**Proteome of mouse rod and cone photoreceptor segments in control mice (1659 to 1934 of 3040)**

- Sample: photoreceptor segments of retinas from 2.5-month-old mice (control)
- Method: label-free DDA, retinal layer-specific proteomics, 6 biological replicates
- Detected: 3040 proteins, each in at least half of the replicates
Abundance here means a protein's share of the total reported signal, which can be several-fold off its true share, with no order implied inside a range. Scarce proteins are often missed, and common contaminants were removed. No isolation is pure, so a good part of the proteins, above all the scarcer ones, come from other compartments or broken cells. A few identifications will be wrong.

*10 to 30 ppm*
- Aamdc
- Abcb10
- Abcb8
- Abcf3
- Abi1
- Acad10
- Acat2
- Afg1l
- Ahi1
- Aimp2
- Als2
- Ap3m2
- Arf6
- Arhgef2
- Armc1
- Arvcf
- Asah1
- Ate1
- Atg3
- Bclaf1
- Cab39
- Camk2g
- Casz1
- Ccar2
- Cd44
- Cd9
- Cdipt
- Cdk5
- Cfap20
- Clpb
- Clptm1
- Cmtr1
- Cnga3
- Cnn3
- Cnot3
- Comtd1
- Cope
- Cops8
- Copz1
- Cox7a2
- Cpe
- Cpsf1
- Crx
- Csnk1d
- Csnk2a2
- Cstb
- Ctbp2
- Cwc22
- Dazap1
- Dbnl
- Dbr1
- Dcakd
- Dctn5
- Dctn6
- Ddx42
- Decr1
- Denr
- Dhrs4
- Dhrs7
- Dhx29
- Dnaja3
- Dnajb2
- Dnajb4
- Dnajc2
- Dnm2
- Dtymk
- Dynll2
- Eif2b1
- Eif6
- Emc7
- Ergic1
- Erp29
- Fam120c
- Fam136a
- Fam161a
- Fam98b
- Fkbp5
- Flna
- Fn3k
- Fn3krp
- Fscn2
- Fxr2
- Gabarapl2
- Ganc
- Gcsh
- Get4
- Gfpt1
- Gkap1
- Glyr1
- Gmfb
- Gnl1
- Gnpda2
- Golga2
- Gpr37
- Gstm5
- Gstz1
- Hmgcl
- Hnrnph2
- Hook3
- Ift22
- Ik
- Ints3
- Isoc2a
- Itgav
- Jam3
- Kdsr
- Kif1a
- Kifap3
- Kifbp
- Klhl18
- Kyat3
- Lactb2
- Lrba
- Lsm2
- Lztfl1
- M6pr
- Mien1
- Mks1
- Mlycd
- Mmab
- Mpc2
- Mpp4
- Mpst
- Mrpl37
- Mrps22
- Mrps5
- Msra
- Mtpn
- Mtx1
- Nat10
- Nbea
- Ncbp1
- Ncoa5
- Ndufa3
- Ndufaf1
- Ndufc2
- Ndufv3
- Nedd8
- Nipsnap1
- Nqo2
- Nucks1
- Nudt5
- Nxf1
- Oard1
- Ogfr
- Otud6b
- Otud7b
- Oxsr1
- P4ha1
- Paip1
- Pals1
- Papss1
- Parp1
- Pbdc1
- Pcbp4
- Pcyt1a
- Pcyt2
- Pde8b
- Pdk3
- Pgm3
- Pgrmc2
- Phax
- Plpbp
- Plxnb2
- Poldip2
- Ppih
- Ppip5k1
- Ppm1g
- Ppp1cb
- Ppp3cc
- Ppt1
- Prkab1
- Prkacb
- Prkcz
- Prkra
- Prp4k
- Prpf31
- Prpf40a
- Prpsap1
- Psmd9
- Psmg1
- Psph
- Ptgr2
- Ptpa
- Ptpn2
- Q8VE95, UPF0598 protein C8orf82 homolog
- Rab21
- Rab24
- Rab6b
- Rab8a
- Rabggta
- Ranbp2
- Rap1b
- Rbmx
- Rcc1
- Rdh11
- Rdh13
- Rexo2
- Rimoc1
- Rnmt
- RTRAF
- Safb2
- Sar1a
- Scamp5
- Scfd1
- Sco1
- Scrn1
- Sec23ip
- Sec63
- Septin8
- Setd3
- Sf3a3
- Sf3b5
- Sipa1l1
- Slc16a3
- Slc25a23
- Slc27a4
- Slc6a20a
- Sltm
- Snrpg
- Spag9
- Spcs2
- Srp14
- Srpk2
- Srrm2
- Srsf5
- Stard7
- Strbp
- Stub1
- Stx1b
- Sugp2
- Supt5h
- Tagln2
- Tctn2
- Thap12
- Thnsl1
- Thoc6
- Tial1
- Tigar
- Tmem230
- Tmem231
- Tmx3
- Tnrc6b
- Tollip
- Tomm40l
- Tp53rkb
- Trappc3
- Trim24
- Trip10
- Tsg101
- Ttr
- Ttyh1
- Tuba8
- Tubg1
- Txndc12
- Txndc17
- U2af1
- Ube2d2
- Ube2e1
- Ubxn1
- Ubxn4
- Uchl1
- Uckl1
- Vmp1
- Vps11
- Vps29
- Vtn
- Wapl
- Wfs1
- Xpo5
- Yars2
- Yes1
- Yme1l1
- Ywhah
- Znf385a
- Znf512